== Homo sapiens Butyrophilin subfamily 3 member A3 (BTN3A3) ==

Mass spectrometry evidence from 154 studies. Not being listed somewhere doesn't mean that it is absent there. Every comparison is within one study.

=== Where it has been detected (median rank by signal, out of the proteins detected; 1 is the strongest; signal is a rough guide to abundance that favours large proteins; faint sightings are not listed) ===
• CD8+ CAR-T cells; rank 700 of 6400 (1 study)
• entorhinal cortex; rank 960 of 4800 (1 study)
• temporal artery; rank 1100 of 4200 (1 study)
• hippocampus; rank 1500 of 5300 (1 study)
• prefrontal cortex; rank 2300 of 8500 (1 study)
• midbrain organoids; rank 2000 of 6300 (1 study)
• occipital artery; rank 1700 of 4200 (1 study)
• CA1 region of hippocampus; rank 1900 of 5300 (1 study)
• memory T cells; rank 2000 of 5500 (1 study)
• CD3+ T cells; rank 1500 of 3100 (1 study)
• pleura; rank 2100 of 5500 (1 study)
• adrenal gland; rank 2300 of 6900 (2 studies, 2300 to 2400)
• adrenal medulla; rank 1400 of 2400 (1 study)
• thoracic aorta; rank 2400 of 6800 (1 study)
• olfactory bulb; rank 1500 of 2700 (1 study)
• craniopharyngioma; rank 1900 of 3600 (1 study)
• naive T cells; rank 2300 of 5400 (1 study)
• myospheres; rank 1600 of 2500 (1 study)
• skeletal muscle myotubes; rank 1900 of 3300 (1 study)
• CD4+ T cells; rank 2900 of 7700 (2 studies, 2600 to 3100)
• breast; rank 2800 of 7300 (1 study)
• RPMI-8226 cells; rank 2600 of 6200 (2 studies, 2400 to 2800)
• regulatory T cells; rank 1800 of 3100 (1 study)
• conventional CD4+ T cells; rank 1800 of 3000 (1 study)
• perirhinal cortex; rank 2300 of 4900 (1 study)
• colon organoids; rank 3000 of 7500 (1 study)
• mesenchymal stem cells; rank 2900 of 6800 (1 study)
• brain; rank 2400 of 4700 (3 studies, 1700 to 2600)
• synovial fibroblasts; rank 2800 of 6000 (1 study)
• cardiac fibroblasts; rank 2300 of 3900 (1 study)
• iPSC-derived astrocytes; rank 2800 of 6000 (2 studies, 2700 to 2900)
• pericytes; rank 2900 of 6500 (1 study)
• colon; rank 2600 of 4800 (1 study)
• monocyte-derived macrophages; rank 2600 of 5000 (2 studies, 2200 to 3000)
• melanoma; rank 3200 of 7300 (1 study)
• temporal cortex; rank 2600 of 4800 (2 studies, 2200 to 3000)
• peripheral blood mononuclear cells; rank 2800 of 5500 (2 studies, 2500 to 3100)
• meninges; rank 2100 of 3100 (1 study)
• occipital cortex; rank 2400 of 3800 (1 study)
• high-grade glioma; rank 2600 of 4600 (1 study)
• metastatic pancreatic ductal adenocarcinoma tumor; rank 3300 of 7000 (1 study)
• T cells; rank 2500 of 4000 (3 studies, 2000 to 2800)
• liver; rank 2800 of 5200 (8 studies, middle half 2700 to 3000)
• pericytes (Homo sapiens with Human immunodeficiency virus 1 with Severe acute respiratory syndrome coronavirus 2); rank 3200 of 6500 (1 study)
• IMR-90 cells; rank 3700 of 8500 (1 study)
• pericytes (Homo sapiens with Severe acute respiratory syndrome coronavirus 2); rank 3200 of 6500 (1 study)
• skin; rank 2800 of 4700 (2 studies, 2300 to 3300)
• macrophages; rank 2500 of 3900 (1 study)
• substantia nigra; rank 3000 of 5200 (1 study)
• hippocampal graft (Homo sapiens with Mus musculus); rank 3600 of 7600 (1 study)
• frontal cortex; rank 2700 of 4100 (1 study)
• brainstem; rank 2700 of 4000 (1 study)
• kidney; rank 3400 of 6400 (1 study)
• skin tumor; rank 3400 of 6500 (1 study)
• white matter; rank 3100 of 5200 (2 studies, 2000 to 4100)
• bile duct; rank 2900 of 4600 (1 study)
• nasal mucosa; rank 2700 of 4000 (1 study)
• jejunal mucosa; rank 3500 of 6400 (1 study)
• iPSC-derived astrocytes (Homo sapiens with JC polyomavirus); rank 3900 of 7600 (1 study)
• glioblastoma; rank 4100 of 8300 (2 studies, 3700 to 4400)
• pancreatic tumor; rank 4000 of 7600 (1 study)
• astrocytes; rank 3400 of 5600 (1 study)
• astrocytes (Homo sapiens with Human immunodeficiency virus 1 with Severe acute respiratory syndrome coronavirus 2); rank 3500 of 5600 (1 study)
• jejunal enterocytes; rank 3700 of 6200 (1 study)
• colon mucosa; rank 3300 of 4900 (1 study)
• dermal fibroblasts; rank 3700 of 6200 (4 studies, 3100 to 4700)
• myocardium; rank 3700 of 6000 (1 study)
• astrocytes (Homo sapiens with Severe acute respiratory syndrome coronavirus 2); rank 3600 of 5600 (1 study)
• AMO-1 cells; rank 3500 of 5300 (1 study)
• LX-2 cells; rank 4200 of 7300 (2 studies, 3900 to 4500)
• CD4+CCR6+ T cells; rank 3500 of 5000 (1 study)
• hepatocytes; rank 3600 of 5200 (1 study)
• granulosa cells; rank 3700 of 5700 (1 study)
• ovarian tumor; rank 4200 of 7300 (3 studies, 4100 to 4800)
• right atrium; rank 3600 of 5300 (1 study)
• MDA-MB-231 cells; rank 4800 of 9300 (2 studies, 3600 to 6000)
• fibroblasts; rank 4400 of 7600 (1 study)
• pancreas; rank 4000 of 6200 (1 study)
• MRC-5 cells; rank 3900 of 5900 (1 study)
• DKFZ-BT66 cells; rank 3900 of 5700 (1 study)
• Hs 578T cells; rank 4000 of 5800 (1 study)
• mobilized peripheral blood CD34+ cells; rank 4800 of 8300 (1 study)
• lung; rank 4500 of 7300 (4 studies, 1300 to 5600)
• cholangiocytes; rank 4700 of 7500 (1 study)
• head and neck squamous cell carcinoma tumor; rank 5200 of 9200 (1 study)
• Jurkat cells; rank 4900 of 7700 (1 study)
• Ewing sarcoma cells; rank 4800 of 7300 (1 study)
• LNCaP cells; rank 5400 of 8800 (1 study)
• ARPE-19 cells; rank 5300 of 8300 (1 study)
• T-ALL cells; rank 5000 of 7500 (1 study)
• colorectal tumor; rank 5800 of 10000 (1 study)
• kidney tubular epithelial cells; rank 5700 of 9200 (1 study)
• SEM cells; rank 5400 of 8100 (1 study)
• PSN1 cells; rank 5700 of 8900 (1 study)
• D283 Med cells; rank 6000 of 9600 (1 study)
• HEK293 cells; rank 5800 of 8700 (1 study)
• medulloblastoma; rank 5600 of 8200 (1 study)
• KYSE-270 cells; rank 5700 of 8300 (1 study)
• medulloblastoma tumor; rank 5700 of 8300 (1 study)
• lymphoma cell lines; rank 6200 of 9100 (1 study)

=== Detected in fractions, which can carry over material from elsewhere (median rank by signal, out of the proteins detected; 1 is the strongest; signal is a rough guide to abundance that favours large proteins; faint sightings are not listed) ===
• plasma cells, cell surface; rank 170 of 3500 (1 study)
• AMO-1 cells, cell surface; rank 240 of 3400 (1 study)
• SEM cells, cell surface; rank 200 of 2400 (1 study)
• SUP-B15 cells, cell surface; rank 230 of 2300 (1 study)
• TOM-1 cells, cell surface; rank 270 of 2300 (1 study)
• REH cells, cell surface; rank 300 of 2300 (1 study)
• myeloma plasma cells, cell surface; rank 330 of 2000 (1 study)
• N/TERT keratinocytes, cell surface; rank 420 of 2800 (1 study)
• hippocampus, lysis buffer extract; rank 600 of 4300 (1 study)
• MM.1S cells, cell surface; rank 630 of 2900 (1 study)
• RPMI 8226 cells, cell surface; rank 680 of 2900 (2 studies, 680 to 690)
• spinal cord, synaptoneurosomes; rank 1400 of 5500 (1 study)
• angular gyrus, sarkosyl-insoluble fraction; rank 1700 of 7500 (1 study)
• brain white matter, myelin; rank 1400 of 4600 (1 study)

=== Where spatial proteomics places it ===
• nuclear outer membrane-endoplasmic reticulum membrane network (UniProt gives cell membrane); HEK293 cells
• plasma membrane; SGBS preadipocytes

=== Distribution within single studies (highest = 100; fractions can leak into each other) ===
• kidney cancer cell lines 100, upper aerodigestive tract cancer cell lines 83, central nervous system cancer cell lines 76, biliary tract cancer cell lines 75, down to endometrium cancer cell lines 28
• HCC1187 cells 100, HCC70 cells 63, SK-BR-3 cells 41, BT-549 cells 38, down to HCC1569 cells 25
• SEM cells cell surface 100, TOM-1 cells cell surface 78, SUP-B15 cells cell surface 72, REH cells cell surface 63, down to BEL-1 cells cell surface 4
• TALL-104 cells 100, ALL-PO cells 75, COG-LL-356h cells 50, SUP-B15 cells 48, down to KARPAS-45 cells 15

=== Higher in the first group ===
• human A549 lung epithelial cells carrying an ISG15-promoter Renilla reporter (AIR cells) | wild-type IFN-beta 10x vs mock | 2.4x (n=3)
• human A549 lung epithelial cells carrying an ISG15-promoter Renilla reporter (AIR cells) | IFN-beta deltaS13 10x vs mock | 4.9x (n=3)
• human blood outgrowth endothelial cells grown in culture | interferon gamma vs untreated | 3.8x (n=3)
• cultured human brain endothelial cells | interferon gamma vs untreated | 4.7x (n=3)
• human Calu-3 lung adenocarcinoma cells | ancestral SARS-CoV-2 (3 days) vs UV-inactivated ancestral virus | 1.6x (n=3)
• human Calu-3 lung adenocarcinoma cells | ancestral SARS-CoV-2 (3 days) vs not infected | 1.6x (n=3)
• human Calu-3 lung adenocarcinoma cells | alpha variant SARS-CoV-2 (3 days) vs not infected | 1.5x (n=3)
• human Calu-3 lung adenocarcinoma cells | ancestral SARS-CoV-2 (7 days) vs UV-inactivated ancestral virus | 1.9x (n=3); this study has 2 more such comparisons
• cultured human cells | FBL knockdown vs scrambled control, 48 h | 1.4x (n=3)
• cultured human cells | FBL knockdown vs scrambled control, 96 h | 1.5x (n=3)
• cultured human umbilical vein endothelial cells | interferon gamma vs untreated | 4.3x (n=3)
• NP-40-insoluble fraction of human IMR90 lung fibroblasts | replicative senescent vs proliferative, both ATP-supplemented | 3.4x (n=4)
• proliferative early-passage human IMR90 lung fibroblasts | DMAG-17 (3 days) vs untreated | 2.1x (n=3)
• proliferative early-passage human IMR90 lung fibroblasts | serum starvation (0.01% FBS, 1 day) vs complete medium | 2.9x (n=3)
• small extracellular vesicles from the supernatant of human iPSC-derived astrocytes | TNFα and IL-1β stimulation (14 days) vs unstimulated | 2.4x (n=5)
• human induced pluripotent stem cells differentiated into keratinocytes in culture | day 17 of differentiation vs day 0 | quantified only in Day 17 (n=5)
• human induced pluripotent stem cells differentiated into keratinocytes in culture | passage 0 vs day 17 of differentiation | 2x (n=5)
• human LNCaP prostate cancer cells vs human RWPE-1 benign prostate epithelial cells | LNCaP prostate cancer cells vs benign RWPE-1 cells, both in MEM | quantified only in LNCaP (n=3)
• human NB1 neuroblastoma cells | ALKAL2 with lorlatinib vs ALKAL2 alone, 24 h | 1.4x (n=2)
• human NCI-H1944 lung adenocarcinoma cells | IFN-γ (24 h) vs no IFN-γ, both with negative control siRNA | 1.8x (n=3)
• human NCI-H1944 lung adenocarcinoma cells | IFN-γ (48 h) vs no IFN-γ, both with negative control siRNA | 2.5x (n=3)
• human NCI-H1944 lung adenocarcinoma cells | IFN-γ (24 h) vs no IFN-γ, both with PTP4A1 siRNA | 2.5x (n=3)
• human NCI-H1944 lung adenocarcinoma cells | IFN-γ (48 h) vs no IFN-γ, both with PTP4A1 siRNA | 3.9x (n=3)
• human pancreatic ductal adenocarcinoma cells | sotorasib (5 days) vs DMSO | 1.9x (n=3)
• human pancreatic ductal adenocarcinoma cells | JWJ-01-306 (5 days) vs DMSO | 2.9x (n=3)
• human PC3 prostate cancer cells vs human RWPE-1 benign prostate epithelial cells | PC3 prostate cancer cells vs benign RWPE-1 cells, both in MEM | quantified only in PC3 (n=3)
• human PC3 cells | compound T (48 h) vs DMSO | 1.6x (n=3)
• human ReNcell neural stem cells differentiated into neurons | day 18 vs day 0 of neuronal induction, 2D culture | 1.9x (n=2)
• human ReNcell neural stem cells differentiated into neurons | day 18 vs day 0 of neuronal induction, 3D culture | 1.5x (n=2)
• human SH-SY5Y neuroblastoma cells | differentiation for 10 days vs undifferentiated, wild type | 4.7x (n=3)
• human SW1222 colorectal cancer cells | hypoxia vs normoxia, both at pH 6.4 | 1.9x (n=3)
• laser-microdissected grey matter of temporal cortex from human post-mortem brain | semantic dementia vs non-demented controls | 2.2x (n=22)
• PMA-differentiated human THP-1 macrophages | M1-like polarization (IFN-gamma + LPS) vs M0 macrophages | 3.1x (n=3)
• human TOV-112D ovarian cancer cells treated with transfection reagent | tRNALeu(TAA) transfection vs no tRNA, both with 100 nM camptothecin | 4.6x (n=3)
• human U251 glioblastoma cells under continuous temozolomide treatment | temozolomide for 6 days vs untreated | 1.9x (n=5)

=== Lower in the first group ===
• primary B cells isolated from human peripheral blood and cultured | EBV infection (2 days) vs uninfected | 2.3x (n=3)
• primary B cells isolated from human peripheral blood and cultured | EBV infection (4 days) vs uninfected | 3.8x (n=3)
• primary B cells isolated from human peripheral blood and cultured | EBV infection (7 days) vs uninfected | 3.3x (n=3)
• primary B cells isolated from human peripheral blood and cultured | EBV infection (14 days) vs uninfected | 2.5x (n=3)
• primary B cells isolated from human peripheral blood and cultured | EBV infection (28 days) vs uninfected | 1.9x (n=3)
• brain tissue from human donors | c9+FTLD-TDP vs healthy control | 2.8x (n=10)
• surgically resected breast tissue from patients with triple-negative breast cancer | triple-negative breast tumor vs matched adjacent non-tumor tissue | 2x (n=9)
• human induced pluripotent stem cells 201B7 vs human dermal fibroblasts HDF1388 in culture | iPSC 201B7 vs parental dermal fibroblasts | quantified only in Fibroblasts (n=3)
• small extracellular vesicles from the supernatant of human iPSC-derived astrocytes | JC polyomavirus infection (day 14) vs mock infection | 2x (n=4)
• small extracellular vesicles from the supernatant of human iPSC-derived astrocytes | JC polyomavirus infection (day 21) vs mock infection | 1.7x (n=4)
• left ventricular myocardial tissue of human adults | aortic valve stenosis vs mitral valve regurgitation | 1.8x (n=17)
• lung tissue of non-small cell lung cancer patients | lung tumor vs normal tumor-adjacent tissue | 1.9x (n=25)

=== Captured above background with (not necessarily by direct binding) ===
• streptavidin pull-downs of surface proximity-biotinylated proteins from human BLM melanoma cells | anti-PD-L1 proximity biotinylation pull-down vs IgG1 isotype control | 3.8x (n=3)
• streptavidin pull-downs from human Flp-In T-REx HEK293 cells expressing BirA* fusion proteins, treated with tetracycline and biotin | EPHB6-BirA*-FLAG pull-down vs YFP-BirA*-FLAG control | quantified only in EPHB6 bait (n=3)
• streptavidin pull-downs from human HEK293 T-REx cells expressing BirA*-FLAG fusions, induced with tetracycline and treated with biotin | EPHA2-BirA*-FLAG BioID vs YFP-BirA*-FLAG control | quantified only in EPHA2 BioID (n=3)

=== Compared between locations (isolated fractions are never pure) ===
• Homo sapiens | primary adipocytes vs stromal vascular fraction | 1.6x lower (n=7)
• Homo sapiens CD4+ T cells | membrane/organelle fraction vs cytosol, resting cells | 2.9x higher (n=3)
• cortical brain tissue of healthy adult humans | isolated cerebral vessels vs bulk cortical tissue | 2.4x higher (n=4)
• extracellular vesicles from conditioned medium of human Jurkat cells | 30,000 g pellet vs 10,000 g pellet | 1.9x higher (n=3)
• extracellular vesicles from conditioned medium of human Jurkat cells | 100,000 g pellet vs 10,000 g pellet | 2.3x higher (n=3)
• extracellular vesicles from human MDA-MB-231 breast cancer cells | MoVes vs small EVs | 1.7x higher (n=3)
• Homo sapiens | fibroblast-like synoviocytes vs mesenchymal stromal cells | 2.4x higher (n=5)
• Homo sapiens trophectoderm stem cells | extracellular vesicles vs whole cell lysate | quantified only in EVs (n=6)